# Transmembrane protein 267 (Tmem267), Mus musculus

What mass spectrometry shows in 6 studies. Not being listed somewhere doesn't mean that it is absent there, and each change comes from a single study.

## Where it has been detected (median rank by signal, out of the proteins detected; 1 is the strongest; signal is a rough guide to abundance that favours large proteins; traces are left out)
* MIN6 cells — rank 4300 of 8300 (1 study)
* embryonic fibroblasts — rank 5900 of 8800 (1 study)
* kidney — rank 7300 of 11000 (1 study)

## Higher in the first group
* 6-AN/Cys@ZIF-8 (24 h) vs untreated, in mouse Hepa1-6 hepatoma cells: 1.6-fold (n=4)
* 4 weeks vs 1 week of age, in kidney of C57BL/6J mice: 2.2-fold (n=10)

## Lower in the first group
* 4 weeks vs 1 week of age, in brain of C57BL/6J mice: 2.2-fold (n=9)

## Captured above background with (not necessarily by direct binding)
* APEX2-CDK3 proximity labeling vs control AAV, in biotin-phenol proximity-labeled streptavidin pull-downs from AAV-infected primary mouse cortical neurons: quantified only in APEX2-CDK3 (n=3)